== C1d, Nuclear nucleic acid-binding protein C1D, Mus musculus [O35473] ==

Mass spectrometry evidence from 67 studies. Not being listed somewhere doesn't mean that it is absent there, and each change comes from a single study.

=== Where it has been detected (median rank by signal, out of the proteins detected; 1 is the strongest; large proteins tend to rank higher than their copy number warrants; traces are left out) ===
• spinal cord stem cell cultures | no. 1600 of 7700 (1 study)
• kidney glomerulus | no. 2100 of 8800 (1 study)
• pluripotent stem cells | no. 2100 of 7000 (1 study)
• T cells | no. 2300 of 7400 (1 study)
• microglia | no. 2200 of 7000 (3 studies, 1800 to 3600)
• CD8+ T cells | no. 2300 of 6900 (6 studies, 1800 to 3100)
• Neuro-2a cells | no. 2400 of 7200 (2 studies, 2400 to 2500)
• marginal zone B cells | no. 2000 of 4900 (1 study)
• splenic marginal zone B cells | no. 2000 of 4900 (1 study)
• hematopoietic progenitor cells | no. 2400 of 6600 (1 study)
• hepatoma cells | no. 2800 of 8600 (1 study)
• embryonic stem cells | no. 2600 of 5300 (8 studies, middle half 2600 to 3200)
• embryonic fibroblasts | no. 3100 of 7300 (6 studies, 1800 to 5300)
• pancreatic cancer cells | no. 3400 of 7100 (1 study)
• spleen | no. 4000 of 8700 (2 studies, 4000 to 4100)
• thymus | no. 3900 of 8000 (1 study)
• skeletal muscle | no. 3900 of 7500 (2 studies, 2600 to 5200)
• MEF cells | no. 3200 of 5100 (1 study)
• cortex | no. 3700 of 6700 (1 study)
• immortalized bone marrow-derived macrophages | no. 3000 of 4400 (1 study)
• hippocampus | no. 3700 of 6800 (1 study)
• anterior presomitic mesoderm | no. 3900 of 7500 (1 study)
• posterior presomitic mesoderm | no. 3900 of 7400 (1 study)
• somites | no. 4000 of 7500 (1 study)
• lymph node T cells | no. 4000 of 7000 (1 study)
• CD4+ T cells | no. 4200 of 7200 (4 studies, 1800 to 4900)
• B cells | no. 4100 of 6800 (2 studies, 3300 to 5000)
• BV-2 cells | no. 4000 of 6200 (3 studies, 490 to 4600)
• bone marrow-derived macrophages | no. 4500 of 7800 (1 study)
• liver | no. 4400 of 7000 (3 studies, 3700 to 4600)
• colon epithelial cells | no. 4600 of 6800 (1 study)
• embryo head | no. 5000 of 7400 (1 study)
• intestinal epithelial cells | no. 4900 of 7300 (1 study)
• pancreas | no. 5200 of 7900 (1 study)
• primary neurons | no. 5800 of 9200 (1 study)
• testis | no. 6100 of 9600 (2 studies, 5300 to 6900)
• brain | no. 7400 of 11000 (1 study)

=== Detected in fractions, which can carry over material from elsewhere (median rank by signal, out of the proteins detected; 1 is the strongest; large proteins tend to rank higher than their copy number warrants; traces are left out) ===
• pluripotent stem cells, chromatin | no. 1100 of 5600 (1 study)
• embryonic stem cells, chromatin | no. 1400 of 7900 (1 study)
• embryonic stem cells, nucleus | no. 1300 of 4900 (2 studies, 640 to 2000)

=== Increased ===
• primary CD4+ T cells from mice transduced with an empty vector | CD3/CD28 activation for 48 h vs non-stimulated, empty vector | 1.5x (n=4)
• CD8+ T cells from wild-type mice | CD3/CD28 stimulation for 48 h vs not stimulated, Foxk1 knockout | 1.5x (n=4)
• mouse embryonic fibroblasts and early iPSC colonies during reprogramming with Yamanaka factors | CYLD-deficient vs wild-type, day 4 of reprogramming | 2.1x (n=3)
• intestinal epithelial cells isolated from the colon of mice | wild-type Citrobacter rodentium infection vs uninfected | 1.5x (n=2)

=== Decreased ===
• primary B cells from mouse lymph nodes | activated vs naive | quantified only in Naive (n=3)
• cytoplasmic fraction of bone marrow cells from INR leukemic mice co-cultured with bone marrow endothelial cells | Compound 27 Elovl1 inhibitor (5 days) vs vehicle | 1.6x (n=3)
• liver of male C57BL/6 mice | NPLC0393 vs no NPLC0393, both with CCl4 | 1.4x (n=3)